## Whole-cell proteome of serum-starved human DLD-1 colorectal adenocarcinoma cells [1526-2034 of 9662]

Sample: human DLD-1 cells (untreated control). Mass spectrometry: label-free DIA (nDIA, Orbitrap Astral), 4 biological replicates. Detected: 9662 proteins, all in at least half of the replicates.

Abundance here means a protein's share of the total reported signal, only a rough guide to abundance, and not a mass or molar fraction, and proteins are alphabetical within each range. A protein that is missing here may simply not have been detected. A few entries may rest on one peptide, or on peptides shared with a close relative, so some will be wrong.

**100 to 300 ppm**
symbol	protein_name
ABCD3	ATP-binding cassette sub-family D member 3
ABHD10	Palmitoyl-protein thioesterase ABHD10, mitochondrial
ACBD3	Golgi resident protein GCP60
ACTR3B	Actin-related protein 3B
BCAT2	Branched-chain-amino-acid aminotransferase, mitochondrial
CCAR1	Cell division cycle and apoptosis regulator protein 1
CHERP	Calcium homeostasis endoplasmic reticulum protein
COPS5	COP9 signalosome complex subunit 5
CORO1A	Coronin-1A
CRK	Adapter molecule crk
CZIB	CXXC motif containing zinc binding protein
DCXR	L-xylulose reductase
EXOSC3	Exosome complex component RRP40
GCLM	Glutamate--cysteine ligase regulatory subunit
GFUS	GDP-L-fucose synthase
GNAS	Guanine nucleotide-binding protein G(s) subunit alpha isoforms XLas
HPCAL1	Hippocalcin-like protein 1
HSDL2	Hydroxysteroid dehydrogenase-like protein 2
LANCL1	Glutathione S-transferase LANCL1
MRPL11	Large ribosomal subunit protein uL11m
MRPL14	Large ribosomal subunit protein uL14m
MYADM	Myeloid-associated differentiation marker
NAA50	N-alpha-acetyltransferase 50
NCAPD2	Condensin complex subunit 1
NDUFA9	NADH dehydrogenase [ubiquinone] 1 alpha subcomplex subunit 9, mitochondrial
NDUFB10	NADH dehydrogenase [ubiquinone] 1 beta subcomplex subunit 10
NDUFS8	NADH dehydrogenase [ubiquinone] iron-sulfur protein 8, mitochondrial
NHP2	H/ACA ribonucleoprotein complex subunit 2
NIP7	60S ribosome subunit biogenesis protein NIP7 homolog
NRDC	Nardilysin
NUDT3	Diphosphoinositol polyphosphate phosphohydrolase 1
NUP153	Nuclear pore complex protein Nup153
OSBP	Oxysterol-binding protein 1
PFN2	Profilin-2
PGM1	Phosphoglucomutase-1
PGM2	Phosphopentomutase
POLR1D	DNA-directed RNA polymerases I and III subunit RPAC2
PSMG2	Proteasome assembly chaperone 2
PTGFRN	Prostaglandin F2 receptor negative regulator
SAP18	Histone deacetylase complex subunit SAP18
SCD	Stearoyl-CoA desaturase
SEC23A	Protein transport protein Sec23A
SMARCB1	SWI/SNF-related matrix-associated actin-dependent regulator of chromatin subfamily B member 1
SNRPB2	U2 small nuclear ribonucleoprotein B''
TAX1BP3	Tax1-binding protein 3
TNPO3	Transportin-3
TRIM16	Tripartite motif-containing protein 16
TTC1	Tetratricopeptide repeat protein 1
WDR3	WD repeat-containing protein 3
YKT6	Synaptobrevin homolog YKT6

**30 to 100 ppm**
gene	protein_name
AAAS	Aladin
ABCF2	ATP-binding cassette sub-family F member 2
ACACA	Acetyl-CoA carboxylase 1
ACAD9	Complex I assembly factor ACAD9, mitochondrial
ACO1	Cytoplasmic aconitate hydratase
ACOT9	Acyl-coenzyme A thioesterase 9, mitochondrial
ACTBL2	Beta-actin-like protein 2
ADAR	Double-stranded RNA-specific adenosine deaminase
ADGRE2	Adhesion G protein-coupled receptor E2
AFG3L2	Mitochondrial inner membrane m-AAA protease component AFG3L2
AGK	Acylglycerol kinase, mitochondrial
AKR7L	Aflatoxin B1 aldehyde reductase member 4
ALCAM	CD166 antigen
ALDH3A2	Aldehyde dehydrogenase family 3 member A2
ANXA13	Annexin A13
AP1M1	AP-1 complex subunit mu-1
AP1M2	AP-1 complex subunit mu-2
AP1S1	AP-1 complex subunit sigma-1A
AP2A2	AP-2 complex subunit alpha-2
AP3M1	AP-3 complex subunit mu-1
APOBEC3B	DNA dC->dU-editing enzyme APOBEC-3B
APOO	MICOS complex subunit MIC26
AQR	RNA helicase aquarius
ARHGAP18	Rho GTPase-activating protein 18
ARL6IP4	ADP-ribosylation factor-like protein 6-interacting protein 4
ARPC1A	Actin-related protein 2/3 complex subunit 1A
ARPP19	cAMP-regulated phosphoprotein 19
ASAH1	Acid ceramidase
ATG3	Ubiquitin-like-conjugating enzyme ATG3
ATP2B1	Plasma membrane calcium-transporting ATPase 1
ATP5MJ	ATP synthase F(0) complex subunit j, mitochondrial
ATP6V0D1	V-type proton ATPase subunit d 1
ATP6V1E1	V-type proton ATPase subunit E 1
ATP6V1F	V-type proton ATPase subunit F
ATP6V1H	V-type proton ATPase subunit H
B4GALT1	Beta-1,4-galactosyltransferase 1
BAX	Apoptosis regulator BAX
BAZ1B	Tyrosine-protein kinase BAZ1B
BCAS2	Pre-mRNA-splicing factor SPF27
BCL2L13	Bcl-2-like protein 13
BPNT2	Golgi-resident adenosine 3',5'-bisphosphate 3'-phosphatase
BUD31	Protein BUD31 homolog
C11orf98	Uncharacterized protein C11orf98
CA2	Carbonic anhydrase 2
CAPG	Macrophage-capping protein
CARM1	Histone-arginine methyltransferase CARM1
CASK	Peripheral plasma membrane protein CASK
CASP3	Caspase-3
CASP6	Caspase-6
CAST	Calpastatin
CBFB	Core-binding factor subunit beta
CCDC124	Coiled-coil domain-containing protein 124
CCDC6	Coiled-coil domain-containing protein 6
CD44	CD44 antigen
CD47	Leukocyte surface antigen CD47
CDK9	Cyclin-dependent kinase 9
CEBPZ	CCAAT/enhancer-binding protein zeta
CELF1	CUGBP Elav-like family member 1
CFAP58	Cilia- and flagella-associated protein 58
CHCHD2	Coiled-coil-helix-coiled-coil-helix domain-containing protein 2
CHD3	Chromodomain-helicase-DNA-binding protein 3
CHRAC1	Chromatin accessibility complex protein 1
CHTOP	Chromatin target of PRMT1 protein
CIAO1	Probable cytosolic iron-sulfur protein assembly protein CIAO1
CLDN4	Claudin-4
CLPTM1	Putative lipid scramblase CLPTM1
CLUH	Clustered mitochondria protein homolog
CMAS	N-acylneuraminate cytidylyltransferase
CNOT9	CCR4-NOT transcription complex subunit 9
CNP	2',3'-cyclic-nucleotide 3'-phosphodiesterase
CNPY2	Protein canopy homolog 2
COASY	Bifunctional coenzyme A synthase
COMMD4	COMM domain-containing protein 4
COPS2	COP9 signalosome complex subunit 2
COPS3	COP9 signalosome complex subunit 3
COPS7A	COP9 signalosome complex subunit 7a
COPS8	COP9 signalosome complex subunit 8
CPPED1	Serine/threonine-protein phosphatase CPPED1
CRYBG1	Beta/gamma crystallin domain-containing protein 1
CSNK1A1	Casein kinase I isoform alpha
CSNK2A2	Casein kinase II subunit alpha'
CSTF3	Cleavage stimulation factor subunit 3
CTBP1	C-terminal-binding protein 1
CTNNBL1	Beta-catenin-like protein 1
CTPS2	CTP synthase 2
CTSC	Dipeptidyl peptidase 1
CUL3	Cullin-3
CUL4B	Cullin-4B
DAG1	Dystroglycan 1
DCAF13	DDB1- and CUL4-associated factor 13
DDRGK1	DDRGK domain-containing protein 1
DDX54	ATP-dependent RNA helicase DDX54
DERL1	Derlin-1
DHCR7	7-dehydrocholesterol reductase
DIABLO	Diablo IAP-binding mitochondrial protein
DNAJA3	DnaJ homolog subfamily A member 3, mitochondrial
DNAJC3	DnaJ homolog subfamily C member 3
DPM3	Dolichol-phosphate mannosyltransferase subunit 3
DPY30	Protein dpy-30 homolog
DRG2	Developmentally-regulated GTP-binding protein 2
DSP	Desmoplakin
DUSP3	Dual specificity protein phosphatase 3
DYNLL2	Dynein light chain 2, cytoplasmic
ECI1	Enoyl-CoA delta isomerase 1, mitochondrial
ECPAS	Proteasome adapter and scaffold protein ECM29
EEA1	Early endosome antigen 1
EEF1A2	Elongation factor 1-alpha 2
EIF2B1	Translation initiation factor eIF2B subunit alpha
EIF2B3	Translation initiation factor eIF2B subunit gamma
EIF2B4	Translation initiation factor eIF2B subunit delta
EIF4G3	Eukaryotic translation initiation factor 4 gamma 3
ELP1	Elongator complex protein 1
ELP3	Elongator complex protein 3
EMC3	ER membrane protein complex subunit 3
ENDOD1	Endonuclease domain-containing 1 protein
ENY2	Transcription and mRNA export factor ENY2
EPHA2	Ephrin type-A receptor 2
ERLIN1	Erlin-1
ESYT2	Extended synaptotagmin-2
EXOSC2	Exosome complex component RRP4
EXOSC7	Exosome complex component RRP42
FAF2	FAS-associated factor 2
FAH	Fumarylacetoacetase
FAM136A	Protein FAM136A
FAR1	Fatty acyl-CoA reductase 1
FAT1	Protocadherin Fat 1
FDFT1	Squalene synthase
FLOT1	Flotillin-1
FLOT2	Flotillin-2
FNTA	Protein farnesyltransferase/geranylgeranyltransferase type-1 subunit alpha
FXN	Frataxin, mitochondrial
GADD45GIP1	Large ribosomal subunit protein mL64
GALE	UDP-glucose 4-epimerase
GALNT7	N-acetylgalactosaminyltransferase 7
GBF1	Golgi-specific brefeldin A-resistance guanine nucleotide exchange factor 1
GCA	Grancalcin
GCHFR	GTP cyclohydrolase 1 feedback regulatory protein
GCLC	Glutamate--cysteine ligase catalytic subunit
GDI1	Rab GDP dissociation inhibitor alpha
GEMIN5	Gem-associated protein 5
GET4	Golgi to ER traffic protein 4 homolog
GIPC3	PDZ domain-containing protein GIPC3
GLB1	Beta-galactosidase
GLG1	Golgi apparatus protein 1
GLRX5	Glutaredoxin-related protein 5, mitochondrial
GLYR1	Cytokine-like nuclear factor N-PAC
GNA11	Guanine nucleotide-binding protein subunit alpha-11
GNS	N-acetylglucosamine-6-sulfatase
GOPC	Golgi-associated PDZ and coiled-coil motif-containing protein
GORASP2	Golgi reassembly-stacking protein 2
GPN1	GPN-loop GTPase 1
GPS1	COP9 signalosome complex subunit 1
GPX1	Glutathione peroxidase 1
GSN	Gelsolin
GTF2F1	General transcription factor IIF subunit 1
HAT1	Histone acetyltransferase type B catalytic subunit
HEBP1	Heme-binding protein 1
HERC4	Probable E3 ubiquitin-protein ligase HERC4
HGF	Hepatocyte growth factor
HGS	Hepatocyte growth factor-regulated tyrosine kinase substrate
HIBCH	3-hydroxyisobutyryl-CoA hydrolase, mitochondrial
HMGA2	High mobility group protein HMGI-C
HNRNPLL	Heterogeneous nuclear ribonucleoprotein L-like
HSD17B11	Estradiol 17-beta-dehydrogenase 11
HTT	Huntingtin
IARS2	Isoleucine--tRNA ligase, mitochondrial
IDH3B	Isocitrate dehydrogenase [NAD] subunit beta, mitochondrial
IGF2BP3	Insulin-like growth factor 2 mRNA-binding protein 3
IGF2R	Cation-independent mannose-6-phosphate receptor
IK	Protein Red
ILK	Scaffold protein ILK
ILKAP	Integrin-linked kinase-associated serine/threonine phosphatase 2C
IMP4	U3 small nucleolar ribonucleoprotein protein IMP4
IMPA1	Inositol monophosphatase 1
INTS11	Integrator complex subunit 11
ITGB4	Integrin beta-4
KDELR1	ER lumen protein-retaining receptor 1
KDM1A	Lysine-specific histone demethylase 1A
KIF11	Kinesin-like protein KIF11
KIF2A	Kinesin-like protein KIF2A
KLC1	Kinesin light chain 1
KLC2	Kinesin light chain 2
KRT1	Keratin, type II cytoskeletal 1
KRT80	Keratin, type II cytoskeletal 80
KYAT3	Kynurenine--oxoglutarate transaminase 3
LACTB2	Endoribonuclease LACTB2
LAMTOR3	Ragulator complex protein LAMTOR3
LARP4	La-related protein 4
LARP4B	La-related protein 4B
LGSN	Lengsin
LIN7A	Protein lin-7 homolog A
LIN7C	Protein lin-7 homolog C
LRRFIP1	Leucine-rich repeat flightless-interacting protein 1
LSG1	Large subunit GTPase 1 homolog
LSM1	U6 snRNA-associated Sm-like protein LSm1
LSM4	U6 snRNA-associated Sm-like protein LSm4
LSM6	U6 snRNA-associated Sm-like protein LSm6
LSM7	U6 snRNA-associated Sm-like protein LSm7
LUC7L	Putative RNA-binding protein Luc7-like 1
LUC7L3	Luc7-like protein 3
LYPLAL1	Lysophospholipase-like protein 1
MAP2K1	Dual specificity mitogen-activated protein kinase kinase 1
MAP2K2	Dual specificity mitogen-activated protein kinase kinase 2
MAP4K4	Mitogen-activated protein kinase kinase kinase kinase 4
MAPK14	Mitogen-activated protein kinase 14
MAPK4	Mitogen-activated protein kinase 4
MARCKSL1	MARCKS-related protein
METAP1	Methionine aminopeptidase 1
METAP2	Methionine aminopeptidase 2
MMS19	MMS19 nucleotide excision repair protein homolog
MPDZ	Multiple PDZ domain protein
MRPL24	Large ribosomal subunit protein uL24m
MRPL3	Large ribosomal subunit protein uL3m
MRPL33	Large ribosomal subunit protein bL33m
MRPL34	Large ribosomal subunit protein bL34m
MRPL37	Large ribosomal subunit protein mL37
MRPL38	Large ribosomal subunit protein mL38
MRPL4	Large ribosomal subunit protein uL4m
MRPL40	Large ribosomal subunit protein mL40
MRPS10	Small ribosomal subunit protein uS10m
MRPS17	Small ribosomal subunit protein uS17m
MRPS23	Small ribosomal subunit protein mS23
MRPS28	Small ribosomal subunit protein bS1m
MRRF	Ribosome-recycling factor, mitochondrial
MTDH	Protein LYRIC
MVP	Major vault protein
MYCBP	c-Myc-binding protein
MYO6	Unconventional myosin-VI
NAA15	N-alpha-acetyltransferase 15, NatA auxiliary subunit
NAPG	Gamma-soluble NSF attachment protein
NCAPG	Condensin complex subunit 3
NCLN	BOS complex subunit NCLN
NDUFA10	NADH dehydrogenase [ubiquinone] 1 alpha subcomplex subunit 10, mitochondrial
NDUFA11	NADH dehydrogenase [ubiquinone] 1 alpha subcomplex subunit 11
NDUFA2	NADH dehydrogenase [ubiquinone] 1 alpha subcomplex subunit 2
NDUFAF2	NADH dehydrogenase [ubiquinone] 1 alpha subcomplex assembly factor 2
NDUFAF3	NADH dehydrogenase [ubiquinone] 1 alpha subcomplex assembly factor 3
NDUFB4	NADH dehydrogenase [ubiquinone] 1 beta subcomplex subunit 4
NDUFS2	NADH dehydrogenase [ubiquinone] iron-sulfur protein 2, mitochondrial
NDUFS5	NADH dehydrogenase [ubiquinone] iron-sulfur protein 5
NDUFV1	NADH dehydrogenase [ubiquinone] flavoprotein 1, mitochondrial
NELFB	Negative elongation factor B
NELFCD	Negative elongation factor C/D
NENF	Neudesin
NHLRC2	NHL repeat-containing protein 2
NIFK	MKI67 FHA domain-interacting nucleolar phosphoprotein
NMT2	Glycylpeptide N-tetradecanoyltransferase 2
NNT	NAD(P) transhydrogenase, mitochondrial
NOB1	RNA-binding protein NOB1
NOC3L	Nucleolar complex protein 3 homolog
NOL11	Nucleolar protein 11
NOL7	U3 small nucleolar RNA-associated protein NOL7
NPLOC4	Nuclear protein localization protein 4 homolog
NQO2	Ribosyldihydronicotinamide dehydrogenase [quinone]
NTMT1	N-terminal Xaa-Pro-Lys N-methyltransferase 1
NTPCR	Cancer-related nucleoside-triphosphatase
NUDCD1	NudC domain-containing protein 1
NUDCD2	NudC domain-containing protein 2
NUFIP2	FMR1-interacting protein NUFIP2
NUP133	Nuclear pore complex protein Nup133
NUP210	Nuclear pore membrane glycoprotein 210
NUP37	Nucleoporin Nup37
NUP62	Nuclear pore glycoprotein p62
NUP88	Nuclear pore complex protein Nup88
NUP98	Nuclear pore complex protein Nup98-Nup96
NXF1	Nuclear RNA export factor 1
OCIAD1	OCIA domain-containing protein 1
OCIAD2	OCIA domain-containing protein 2
OGA	Protein O-GlcNAcase
OGDH	2-oxoglutarate dehydrogenase complex component E1
OGT	UDP-N-acetylglucosamine--peptide N-acetylglucosaminyltransferase 110 kDa subunit
OPA1	Dynamin-like GTPase OPA1, mitochondrial
OSBPL9	Oxysterol-binding protein-related protein 9
OSTF1	Osteoclast-stimulating factor 1
OXA1L	Mitochondrial inner membrane protein OXA1L
P4HA1	Prolyl 4-hydroxylase subunit alpha-1
PAIP1	Polyadenylate-binding protein-interacting protein 1
PALLD	Palladin
PAXBP1	PAX3- and PAX7-binding protein 1
PBDC1	Protein PBDC1
PCDHB2	Protocadherin beta-2
PCNP	PEST proteolytic signal-containing nuclear protein
PDCD11	Protein RRP5 homolog
PDCD4	Programmed cell death protein 4
PDXDC1	Pyridoxal-dependent decarboxylase domain-containing protein 1
PFDN4	Prefoldin subunit 4
PFN3	Profilin-3
PGM3	Phosphoacetylglucosamine mutase
PHYHIP	Phytanoyl-CoA hydroxylase-interacting protein
PIH1D1	PIH1 domain-containing protein 1
PKN2	Serine/threonine-protein kinase N2
PLBD2	Putative phospholipase B-like 2
PLS1	Plastin-1
PMVK	Phosphomevalonate kinase
POLA1	DNA polymerase alpha catalytic subunit
POLDIP2	Polymerase delta-interacting protein 2
POLDIP3	Polymerase delta-interacting protein 3
POLR2B	DNA-directed RNA polymerase II subunit RPB2
POLR2C	DNA-directed RNA polymerase II subunit RPB3
POP1	Ribonucleases P/MRP protein subunit POP1
PPCS	Phosphopantothenate--cysteine ligase
PPIE	Peptidyl-prolyl cis-trans isomerase E
PPIL1	Peptidyl-prolyl cis-trans isomerase-like 1
PPL	Periplakin
PPP1CB	Serine/threonine-protein phosphatase PP1-beta catalytic subunit
PPP1R10	Serine/threonine-protein phosphatase 1 regulatory subunit 10
PPP1R7	Protein phosphatase 1 regulatory subunit 7
PPP2R1B	Serine/threonine-protein phosphatase 2A 65 kDa regulatory subunit A beta isoform
PPP3CB	Serine/threonine-protein phosphatase 2B catalytic subunit beta isoform
PPP3R1	Calcineurin subunit B type 1
PPP4C	Serine/threonine-protein phosphatase 4 catalytic subunit
PPP4R1	Serine/threonine-protein phosphatase 4 regulatory subunit 1
PPP5C	Serine/threonine-protein phosphatase 5
PRAF2	PRA1 family protein 2
PREP	Prolyl endopeptidase
PRIM1	DNA primase small subunit
PRKACA	cAMP-dependent protein kinase catalytic subunit alpha
PRKACB	cAMP-dependent protein kinase catalytic subunit beta
PRKAR1A	cAMP-dependent protein kinase type I-alpha regulatory subunit
PRKRA	Interferon-inducible double-stranded RNA-dependent protein kinase activator A
PROCR	Endothelial protein C receptor
PRPF3	U4/U6 small nuclear ribonucleoprotein Prp3
PRPF31	U4/U6 small nuclear ribonucleoprotein Prp31
PRPSAP2	Phosphoribosyl pyrophosphate synthase-associated protein 2
PRRC2A	Protein PRRC2A
PSMG1	Proteasome assembly chaperone 1
PTBP3	Polypyrimidine tract-binding protein 3
PTGR1	Prostaglandin reductase 1
PTPN11	Tyrosine-protein phosphatase non-receptor type 11
PTRH2	Peptidyl-tRNA hydrolase 2, mitochondrial
PTRHD1	Putative peptidyl-tRNA hydrolase PTRHD1
PUS1	Pseudouridylate synthase 1 homolog
PUS7	Pseudouridylate synthase 7 homolog
PYCR2	Pyrroline-5-carboxylate reductase 2
PYCR3	Pyrroline-5-carboxylate reductase 3
PYM1	Partner of Y14 and mago
QDPR	Dihydropteridine reductase
RAB32	Ras-related protein Rab-32
RAB3GAP2	Rab3 GTPase-activating protein non-catalytic subunit
RAB8A	Ras-related protein Rab-8A
RABL6	Rab-like protein 6
RAD50	DNA repair protein RAD50
RALA	Ras-related protein Ral-A
RANBP2	E3 SUMO-protein ligase RanBP2
RANBP3	Ran-binding protein 3
RAVER1	Ribonucleoprotein PTB-binding 1
RBM10	RNA-binding protein 10
RBM12	RNA-binding protein 12
RBM17	Splicing factor 45
RBM28	RNA-binding protein 28
RBM42	RNA-binding protein 42
RBM4B	RNA-binding protein 4B
RCN2	Reticulocalbin-2
RFC3	Replication factor C subunit 3
RHEB	GTP-binding protein Rheb
RMDN1	Regulator of microtubule dynamics protein 1
ROCK2	Rho-associated protein kinase 2
RPAP3	RNA polymerase II-associated protein 3
RPE	Ribulose-phosphate 3-epimerase
RPS29	Small ribosomal subunit protein uS14
RPS6KA2	Ribosomal protein S6 kinase alpha-2
RPS6KA3	Ribosomal protein S6 kinase alpha-3
RRP1	Ribosomal RNA processing protein 1 homolog A
RRP9	U3 small nucleolar RNA-interacting protein 2
RTF1	RNA polymerase-associated protein RTF1 homolog
SAE1	SUMO-activating enzyme subunit 1
SAFB	Scaffold attachment factor B1
SART3	Spliceosome associated factor 3, U4/U6 recycling protein
SCO1	Protein SCO1 homolog, mitochondrial
SCRIB	Protein scribble homolog
SDCBP	Syntenin-1
SDF2L1	Stromal cell-derived factor 2-like protein 1
SEC16A	Protein transport protein Sec16A
SEC23B	Protein transport protein Sec23B
SEC24D	Protein transport protein Sec24D
SEC61A2	Protein transport protein Sec61 subunit alpha isoform 2
SEC63	Translocation protein SEC63 homolog
SERPINB8	Serpin B8
SF3A2	Splicing factor 3A subunit 2
SF3B4	Splicing factor 3B subunit 4
SGPL1	Sphingosine-1-phosphate lyase 1
SLC25A22	Mitochondrial glutamate carrier 1
SLTM	SAFB-like transcription modulator
SMARCA4	SWI/SNF-related matrix-associated actin-dependent regulator of chromatin subfamily A member 4
SMC1A	Structural maintenance of chromosomes protein 1A
SMC3	Structural maintenance of chromosomes protein 3
SMCHD1	Structural maintenance of chromosomes flexible hinge domain-containing protein 1
SMNDC1	Survival of motor neuron-related-splicing factor 30
SNTB2	Beta-2-syntrophin
SNX6	Sorting nexin-6
SON	Protein SON
SPCS3	Signal peptidase complex subunit 3
SRPRA	Signal recognition particle receptor subunit alpha
STIM1	Stromal interaction molecule 1
STK39	STE20/SPS1-related proline-alanine-rich protein kinase
STX7	Syntaxin-7
STXBP2	Syntaxin-binding protein 2
STXBP3	Syntaxin-binding protein 3
SUCLG2	Succinate--CoA ligase [GDP-forming] subunit beta, mitochondrial
SUMF2	Inactive C-alpha-formylglycine-generating enzyme 2
SUMO1	Small ubiquitin-related modifier 1
SWAP70	Switch-associated protein 70
SYAP1	Synapse-associated protein 1
SYNJ2BP	Synaptojanin-2-binding protein
TBC1D15	TBC1 domain family member 15
TCEA1	Transcription elongation factor A protein 1
TCERG1	Transcription elongation regulator 1
TFAM	Transcription factor A, mitochondrial
THUMPD1	THUMP domain-containing protein 1
TJP2	Tight junction protein 2
TMED4	Transmembrane emp24 domain-containing protein 4
TMX2	Thioredoxin-related transmembrane protein 2
TNS3	Tensin-3
TOLLIP	Toll-interacting protein
TOMM20	Mitochondrial import receptor subunit TOM20 homolog
TOMM70	Mitochondrial import receptor subunit TOM70
TOR1AIP1	Torsin-1A-interacting protein 1
TOR1AIP2	Torsin-1A-interacting protein 2
TPP1	Tripeptidyl-peptidase 1
TRA2A	Transformer-2 protein homolog alpha
TRAPPC3	Trafficking protein particle complex subunit 3
TRIR	Telomerase RNA component interacting RNase
TRMT112	Multifunctional methyltransferase subunit TRM112-like protein
TSG101	Tumor susceptibility gene 101 protein
TSNAX	Translin-associated protein X
TSTD1	Thiosulfate:glutathione sulfurtransferase
TTC9C	Tetratricopeptide repeat protein 9C
TXLNA	Alpha-taxilin
UBA3	NEDD8-activating enzyme E1 catalytic subunit
UBA5	Ubiquitin-like modifier-activating enzyme 5
UBE2V2	Ubiquitin-conjugating enzyme E2 variant 2
UBTF	Nucleolar transcription factor 1
UBXN4	UBX domain-containing protein 4
UCHL3	Ubiquitin carboxyl-terminal hydrolase isozyme L3
UQCRFS1	Cytochrome b-c1 complex subunit Rieske, mitochondrial
UQCRQ	Cytochrome b-c1 complex subunit 8
UROD	Uroporphyrinogen decarboxylase
USP39	Ubiquitin carboxyl-terminal hydrolase 39
USP7	Ubiquitin carboxyl-terminal hydrolase 7
UTP14A	U3 small nucleolar RNA-associated protein 14 homolog A
UTP15	U3 small nucleolar RNA-associated protein 15 homolog
UTP20	Small subunit processome component 20 homolog
UTP3	Something about silencing protein 10
VAPB	Vesicle-associated membrane protein-associated protein B/C
VASP	Vasodilator-stimulated phosphoprotein
VRK1	Serine/threonine-protein kinase VRK1
WASHC5	WASH complex subunit 5
WBP11	WW domain-binding protein 11
WDR36	WD repeat-containing protein 36
WDR5	WD repeat-containing protein 5
XPO7	Exportin-7
XRCC1	DNA repair protein XRCC1
YTHDF2	YTH domain-containing family protein 2
YTHDF3	YTH domain-containing family protein 3
ZC3H11A	Zinc finger CCCH domain-containing protein 11A
ZC3H15	Zinc finger CCCH domain-containing protein 15
ZC3HAV1	Zinc finger CCCH-type antiviral protein 1
ZMPSTE24	CAAX prenyl protease 1 homolog
ZW10	Centromere/kinetochore protein zw10 homolog